Title: I1K4M0 – Aminotransferase class I/classII domain-containing protein, Glycine max

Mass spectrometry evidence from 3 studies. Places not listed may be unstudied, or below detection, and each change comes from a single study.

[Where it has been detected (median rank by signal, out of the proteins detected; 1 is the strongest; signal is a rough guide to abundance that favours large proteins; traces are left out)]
leaf | #1200 of 7200 (1 study)
seed | #1400 of 3500 (1 study)
alternative protein food | #2900 of 4300 (1 study)